== Caenorhabditis elegans CELE_T23B3.2 (Plasma membrane proteolipid 3) ==

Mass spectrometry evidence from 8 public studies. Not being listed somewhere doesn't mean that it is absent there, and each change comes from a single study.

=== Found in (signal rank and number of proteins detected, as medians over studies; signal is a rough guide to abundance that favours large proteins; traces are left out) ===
- whole organism: rank 1600 of 5200 (2 studies, 1000 to 2100)
- whole body: rank 2200 of 5100 (3 studies, 820 to 2400)
- dauer larva: rank 2100 of 3100 (1 study)
- whole animal: rank 3400 of 5500 (2 studies, 3200 to 3600)

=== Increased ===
- whole adult C. elegans worms | day 5 vs day 1 of adulthood, wild type | 1.8-fold (n=4)
- whole adult C. elegans worms | day 15 vs day 1 of adulthood, wild type | 4.8-fold (n=4)
- whole adult Caenorhabditis elegans worms fed E. coli HT115 | adult day 12 vs adult day 2, both control RNAi | 5.4-fold (n=5)
- whole wild-type Caenorhabditis elegans worms grown on E. coli | metformin (100 mM) vs untreated, in wild-type worms | 1.8-fold (n=3)

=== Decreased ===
- whole daf-2(e1370) mutant Caenorhabditis elegans larvae | L3 larvae (exiting dauer) vs dauer larvae | 11-fold (n=3)

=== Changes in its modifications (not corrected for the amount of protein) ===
- K5 ubiquitination (diGly remnant on lysine) (P91491): whole day-5 adult Caenorhabditis elegans worms | rpn-6 RNAi vs empty-vector RNAi | 4.8-fold lower (n=3)